SECISBP2, Selenocysteine insertion sequence-binding protein 2 in Homo sapiens

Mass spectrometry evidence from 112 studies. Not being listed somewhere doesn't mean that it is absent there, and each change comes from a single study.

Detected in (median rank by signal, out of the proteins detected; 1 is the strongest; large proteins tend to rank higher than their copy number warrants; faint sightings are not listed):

- fibroblasts; #430 of 4700 (2 studies, 350 to 500)
- NCI-H2030 cells; #1200 of 6200 (1 study)
- SNU-423 cells; #1600 of 6600 (1 study)
- induced neurons; #2600 of 8000 (2 studies, 2000 to 3300)
- hESC-derived organoids; #2800 of 7200 (1 study)
- urothelial cells; #3000 of 7500 (1 study)
- RC-K8 cells; #3100 of 7800 (1 study)
- OCI-Ly1 cells; #3300 of 7900 (1 study)
- Hep3B2.1-7 cells; #3000 of 6600 (1 study)
- T-ALL cells; #3300 of 7500 (1 study)
- urothelial cells (Homo sapiens with BK polyomavirus); #3300 of 7500 (1 study)
- SK-MEL-28 cells; #4500 of 11000 (1 study)
- renal proximal tubular epithelial cells; #3700 of 7500 (1 study)
- EBC-1 cells; #3700 of 7100 (1 study)
- 22Rv1 cells; #3700 of 7300 (1 study)
- MEL202 R625G-DEG cells; #3900 of 7900 (1 study)
- HEK293T cells (Homo sapiens with Severe acute respiratory syndrome coronavirus 2); #3200 of 5200 (1 study)
- NCI-H929 cells; #4200 of 8500 (1 study)
- LS180 cells; #4800 of 11000 (1 study)
- HEK293 cells; #4100 of 7900 (4 studies, 2800 to 4400)
- germinal vesicle oocytes; #3600 of 6000 (1 study)
- cancer cell lines; #4000 of 7300 (1 study)
- 2-cell embryo; #3700 of 6100 (1 study)
- MDA-MB-231 cells; #4300 of 7900 (2 studies, 3500 to 5000)
- Flp-In T-REx 293 cells; #4400 of 8300 (1 study)
- renal proximal tubular epithelial cells (Homo sapiens with BK polyomavirus); #4200 of 7500 (1 study)
- HAP1 cells; #4500 of 8500 (3 studies, 4300 to 5800)
- THP-1 macrophages; #4100 of 7100 (1 study)
- Jurkat cells; #4300 of 7600 (2 studies, 3600 to 5000)
- induced pluripotent stem cells; #4400 of 8000 (7 studies, 550 to 5500)
- mesenchymal stem cells; #4100 of 6800 (1 study)
- MCF-7 cells; #4400 of 7400 (7 studies, 2300 to 5700)
- JJN-3 cells; #4700 of 8400 (1 study)
- embryonic stem cells; #4900 of 9000 (3 studies, 4400 to 6300)
- testis; #3900 of 5700 (1 study)
- Huh7 cells; #5200 of 9800 (3 studies, 4000 to 5800)
- blastocyst; #4000 of 5800 (1 study)
- 1321N1 cells; #5500 of 11000 (1 study)
- MDA-MB-468 cells; #5500 of 11000 (1 study)
- THP-1 macrophages (Homo sapiens with Vaccinia virus); #4600 of 7200 (1 study)
- D283 Med cells; #5300 of 9600 (1 study)
- LS1034 cells; #4800 of 7900 (1 study)
- HEK293T cells; #4800 of 7800 (8 studies, middle half 4100 to 5800)
- MCF7 and T47D cells; #4800 of 7400 (1 study)
- OPM-2 cells; #5000 of 8100 (1 study)
- U2OS cells; #4800 of 7400 (1 study)
- OVCAR-8 cells; #4600 of 6600 (1 study)
- embryoid bodies; #4900 of 7200 (1 study)
- SW480 cells; #4800 of 6900 (1 study)
- iPSC-derived cardiomyocytes; #6100 of 11000 (1 study)
- PC-3 cells; #5000 of 7500 (1 study)
- Huh7 cells (Homo sapiens with Severe acute respiratory syndrome coronavirus 2); #5200 of 7600 (1 study)
- trophectoderm-like cells; #5500 of 8600 (1 study)
- 293T cells; #5200 of 7600 (1 study)
- HT-29 cells; #5400 of 8300 (2 studies, 4200 to 6700)
- A549 cells (Homo sapiens with Influenza A virus); #5500 of 8600 (1 study)
- LM2 cells; #5100 of 7400 (1 study)
- 293T cells (Homo sapiens with Severe acute respiratory syndrome coronavirus 2); #5200 of 7600 (1 study)
- T-REx-293 cells; #5700 of 8900 (1 study)
- lymphoma cell lines; #6000 of 9100 (1 study)
- HT-1080 cells; #5900 of 8900 (1 study)
- SH-SY5Y cells; #6300 of 9400 (3 studies, 5300 to 6400)
- foreskin fibroblasts; #6200 of 9000 (1 study)
- iPSC-derived macrophages; #6300 of 9100 (1 study)

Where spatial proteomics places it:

- high-density nucleosol, including ribosome; HCC827 cells, MCF7 cells, NCI-H322 cells, U251 cells

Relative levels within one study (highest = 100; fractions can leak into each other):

- haematopoietic and lymphoid cancer cell lines 100, autonomic ganglia cancer cell lines 86, large intestine cancer cell lines 79, prostate cancer cell lines 67, down to central nervous system cancer cell lines 42
- HCC1419 cells 100, MCF7 cells 65, CAL-51 cells 57, T47D cells 54, down to HCC1143 cells 36
- SUM185PE cells 100, MDA-MB-468 cells 60, MDA-MB-231 cells 59, HCC1599 cells 58, down to MDA-MB-453 cells 42

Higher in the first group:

- human acute myeloid leukaemia cells; TGS1 knockdown vs control shRNA: quantified only in TGS1 knockdown (n=3)
- primary B cells isolated from human peripheral blood and cultured; EBV infection (2 days) vs uninfected: 1.9-fold (n=3)
- cultured human cells; FBL knockdown vs scrambled control, 48 h: 1.5-fold (n=3)
- human EW-3 Ewing sarcoma cells with doxycycline-inducible EWSR1-ERG shRNA; doxycycline-induced EWSR1-ERG knockdown vs untreated: 3.8-fold (n=3)
- urea-soluble insoluble fraction of human HEK293 cells transfected with huntingtin exon 1 constructs; Httex1 72Q vs Httex1 16Q: 3.4-fold (n=3)
- human hiPSC-derived Ngn2-induced neurons vs human hiPSCs; Ngn2-induced neurons (18 days) vs hiPSCs: 14-fold (n=2)
- human induced pluripotent stem cells 201B7 vs human dermal fibroblasts HDF1388 in culture; iPSC 201B7 vs parental dermal fibroblasts: 6.9-fold (n=3)
- human Ff-I01 iPSCs differentiated into hepatocyte-like cells in 2D culture; day 4 of differentiation vs day 0 iPSCs: 1.5-fold (n=2)
- human MCF7 breast cancer cells; STARD7 shRNA knockdown vs control shRNA: 1.7-fold (n=3)
- human SH-SY5Y neuroblastoma cells; differentiated vs undifferentiated, wild type: 3.4-fold (n=3)

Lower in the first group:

- human A375 melanoma cells; riboflavin-deficient vs 1 µM riboflavin medium, 144 h: 1.5-fold (n=5)
- 10-week cortical organoids differentiated from human induced pluripotent stem cells vs human induced pluripotent stem cells (UCLiOO017-A-1 line); cortical organoids (IDMA medium) vs undifferentiated iPSCs: quantified only in iPSC (n=3)
- cultured human cells; covalent PIN1 inhibitor CL71 vs DMSO: 1.3-fold (n=2)
- embryoid bodies differentiated from human HS980 embryonic stem cells vs human HS980 embryonic stem cells; embryoid body differentiation vs undifferentiated stem cells: 1.4-fold (n=3)
- human EW-22 Ewing sarcoma cells with doxycycline-inducible EWSR1-FLI1 shRNA; doxycycline-induced EWSR1-FLI1 knockdown vs untreated: 1.8-fold (n=3)
- human HCC827 lung adenocarcinoma cells; gefitinib-resistant HCC827/GR vs parental HCC827: 1.7-fold (n=3)
- human HCT-116 colon cancer cells; CB039 (24 h) vs DMSO: 2.2-fold (n=4)
- human HEK293 wild-type cells; hypoxia (1% O2, 1 week) vs normoxia (21% O2): 1.7-fold (n=3)
- human HEK293T cells; cysteine-free medium vs complete medium (24 h): 2-fold (n=4)
- human HEK293T cells; MG132 vs DMSO in cysteine-free medium: 1.6-fold (n=4)
- human HMC3 microglial cells; Torin2 (24 h) vs DMSO: 2.3-fold (n=3)
- NP-40-insoluble fraction of human IMR90 lung fibroblasts; replicative senescent vs proliferative, both ATP-supplemented: 1.8-fold (n=4)
- H9 human embryonic stem cells differentiating into induced neurons by NGN2 induction; day 6 vs day 0 of neuronal differentiation: 1.4-fold (n=2)
- H9 human embryonic stem cells differentiating into induced neurons by NGN2 induction; day 8 vs day 0 of neuronal differentiation: 1.6-fold (n=2)
- H9 human embryonic stem cells differentiating into induced neurons by NGN2 induction; day 10 vs day 0 of neuronal differentiation: 1.5-fold (n=2)
- human iPSC-derived cells carrying doxycycline-inducible NGN2, cultured feeder-free; day 7 of neuronal induction vs undifferentiated iPSCs: 2-fold (n=3)
- human iPSC-derived cells carrying doxycycline-inducible NGN2, cultured feeder-free; day 14 of neuronal induction vs undifferentiated iPSCs: 1.8-fold (n=3)
- human iPSC-derived endothelial cells vs human induced pluripotent stem cells; iPSC-derived endothelial cells (day 21) vs undifferentiated iPSCs: 2.9-fold (n=3)
- human induced pluripotent stem cells differentiated into keratinocytes in culture; day 17 of differentiation vs day 0: 3.7-fold (n=5)
- human KOLF2.1J iPSCs differentiated into neurons in culture; day 14 of neuronal differentiation vs undifferentiated iPSCs: 2.7-fold (n=5)
- human KOLF2.1J iPSCs differentiated into neurons in culture; day 21 of neuronal differentiation vs undifferentiated iPSCs: 3.2-fold (n=5)
- human KOLF2.1J iPSCs differentiated into neurons in culture; day 28 of neuronal differentiation vs undifferentiated iPSCs: 2.8-fold (n=5)
- human LX-2 hepatic stellate cell line lysates; TGF-β1 vs untreated: 1.8-fold (n=6)
- human MDA-MB-231 breast cancer cells; WEHI-092 (10 µM, 24 h) vs DMSO: 13-fold (n=5)
- human MDA-MB-231 breast cancer cells; WEHI-092 (6 h) vs DMSO: 16-fold (n=5)
- human MDA-MB-231 breast cancer cells; WEHI-092 (24 h) vs DMSO: 13-fold (n=5)
- human MHH-ES-1 Ewing sarcoma cells with doxycycline-inducible EWSR1-FLI1 shRNA; doxycycline-induced EWSR1-FLI1 knockdown vs untreated: 1.5-fold (n=3)
- human PaTu-8902 pancreatic cancer cells; 500 nM brequinar (7 days) vs DMSO: 1.7-fold (n=3)
- human PaTu-8902 pancreatic cancer cells; 5 uM brequinar (7 days) vs DMSO: 1.8-fold (n=3)
- human RC-K8 lymphoma cell clones; ZNF217 knockout vs wild type: 1.5-fold (n=4)
- human SK-ES-1 Ewing sarcoma cells with doxycycline-inducible EWSR1-FLI1 shRNA; doxycycline-induced EWSR1-FLI1 knockdown vs untreated: 1.5-fold (n=3)
- PMA-differentiated human THP-1 macrophages; MVA infection (12 h) vs mock-infected (12 h): 1.7-fold (n=2)
- PMA-differentiated human THP-1 macrophages; MVA infection with cytosine arabinoside (12 h) vs mock-infected (12 h): 1.6-fold (n=2)

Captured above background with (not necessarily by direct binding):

- BioID proximity-labeling pull-downs from human Flp-In T-REx 293 cells; BirA-ADAR1 p150 vs BirA-GFP, untreated: quantified only in p150 untreated (n=3)
- BioID proximity-labeling pull-downs from human Flp-In T-REx 293 cells; BirA-ADAR1 p150 vs BirA-GFP, both interferon alpha 2a treated: quantified only in p150 IFN (n=3)
- BioID proximity-labeling pull-downs from human Flp-In T-REx 293 cells; BirA-ADAR1 p150 vs BirA-GFP, both poly(I:C) treated: quantified only in p150 poly(I:C) (n=3)
- anti-IGF2BP3 or control IgG immunoprecipitates from human HCT116 cells; anti-IGF2BP3 pull-down with RNase wash vs control IgG, DMSO vehicle: quantified only in IGF2BP3 DMSO RNase (n=3)
- anti-GFP pull-downs from human HEK293T cells transiently expressing GFP-fusion proteins; GFP-TRIB3 N-terminal deletion pull-down vs GFP alone: 6-fold (n=3)
- BioID streptavidin pull-downs from human HEK293T cells; TRMT112-BirA* pull-down vs BirA* alone: 8.6-fold (n=5)
- streptavidin pull-downs of biotinylated proteins from human HEK-293T cells transduced with lentiviral constructs; TurboID::SQSTM1 pull-down vs TurboID alone: 5.7-fold (n=4)
- His6-tagged bait pull-downs on m-IMAC columns from human MCF-7 cell lysate; His6-Max pull-down vs His6-GFP control pull-down: 4.1-fold (n=3, technical repeats)
- streptavidin pull-downs of biotinylated proteins from human RKO cells expressing TurboID-TRIM52 vs streptavidin pull-downs of biotinylated proteins from human RKO cells expressing TurboID-EGFP; TurboID-TRIM52 pull-down vs TurboID-EGFP pull-down, both untreated: quantified only in TRIM52 untreated (n=3)
- streptavidin pull-downs of APEX-biotinylated proteins from tetracycline-induced human U2OS cells under sodium arsenate stress; G3BP1-APEX vs NES-APEX pull-down, both with DMSO and arsenate stress: 2.4-fold (n=3)
- streptavidin pull-downs of biotinylated proteins from human U87-MG cells expressing doxycycline-induced MX2 constructs with TurboID; MX2-TurboID fusion vs TurboID released from MX2 (T2A control), no interferon: 4.1-fold (n=4)
- streptavidin pull-downs of biotinylated proteins from human U87-MG cells expressing doxycycline-induced MX2 constructs with TurboID; MX2-TurboID fusion vs TurboID released from MX2 (T2A control), both infected with HSV-1: quantified only in MX2 HSV-1 (n=4)

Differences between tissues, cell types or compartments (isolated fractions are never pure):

- Homo sapiens CD4+ T cells; membrane/organelle fraction vs cytosol, resting cells: 1.7-fold lower (n=3)
- Homo sapiens; foreskin fibroblasts vs H9 embryonic stem cells: 1.8-fold lower (n=3)
- Homo sapiens; RKO cells vs iPSCs: 2.1-fold lower (n=3)

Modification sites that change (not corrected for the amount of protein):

- S370 phosphorylation (Q96T21): human HaCaT cells; 10% serum (10 min) vs untreated: 3.1-fold lower (n=4)
- S370 phosphorylation (Q96T21): human OVCAR5 ovarian cancer cells; cisplatin for 24 h vs untreated, V5 control cells: quantified only in V5 cisplatin 24h (n=4)
- S370 phosphorylation (Q96T21): human OVCAR5 ovarian cancer cells; cisplatin for 24 h vs untreated, V5-CT45 cells: quantified only in CT45 cisplatin 24h (n=4)
- S370 phosphorylation (Q96T21): human retinal pigment epithelial cells; okadaic acid vs untreated: 1.6-fold higher (n=3)
- Y392 phosphorylation (Q96T21): human K562 chronic myeloid leukemia cells and their imatinib-resistant derivative ImR; imatinib vs untreated in K562: 2-fold higher (n=4)
- Y820 phosphorylation (Q96T21): human BL-2 Burkitt lymphoma cells; 30 min anti-IgM stimulation vs unstimulated, both with DMSO solvent: 2.5-fold higher (n=2)